## Tmem9b – TMEM9 domain family, member B, Rattus norvegicus

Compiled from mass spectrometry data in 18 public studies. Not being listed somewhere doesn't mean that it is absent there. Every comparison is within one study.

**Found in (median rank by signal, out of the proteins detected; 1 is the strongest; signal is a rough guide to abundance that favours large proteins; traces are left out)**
- urine | rank 1000 of 1900 (1 study)
- hippocampus | rank 3200 of 8500 (2 studies, 3100 to 3300)
- brain | rank 2800 of 6100 (2 studies, 2600 to 2900)
- PC12 cells | rank 2300 of 3600 (1 study)
- bone marrow mesenchymal stromal cells | rank 3800 of 7300 (1 study)
- INS-1E cells | rank 4500 of 10000 (1 study)
- left ventricle | rank 3500 of 5400 (1 study)
- spinal cord | rank 3900 of 6700 (2 studies, 3500 to 4300)
- neurointermediate lobe of pituitary | rank 4100 of 7400 (2 studies, 3900 to 4400)
- cerebellum molecular layer | rank 3500 of 5100 (1 study)
- heart | rank 4000 of 6500 (2 studies, 3900 to 4200)
- NR8383 cells | rank 4200 of 6000 (1 study)

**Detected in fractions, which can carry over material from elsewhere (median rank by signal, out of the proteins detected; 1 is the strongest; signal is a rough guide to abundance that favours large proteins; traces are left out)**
- L6 myoblasts, membranes | rank 790 of 6200 (1 study)
- INS-1E cells, membranes | rank 2700 of 9300 (1 study)

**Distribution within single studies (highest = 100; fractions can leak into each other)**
- fractions of INS-1E cells: membranes 100, whole 49, nucleus 29, cytoplasm 13

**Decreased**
- 7-day myotubes vs undifferentiated myoblasts — membrane-enriched fraction of rat L6 myoblast cell line differentiated into myotubes — 1.6-fold (n=3)

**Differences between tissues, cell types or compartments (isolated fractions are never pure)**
- synaptic vesicle fraction vs synaptosome fraction — Rattus norvegicus brain — 15-fold higher (n=3)
- cytoplasm vs total lysate — Rattus norvegicus INS-1E cells — 5.5-fold lower (n=3)
- membrane fraction vs total lysate — Rattus norvegicus INS-1E cells — 1.7-fold higher (n=3)
- nucleus vs total lysate — Rattus norvegicus INS-1E cells — 1.7-fold lower (n=3)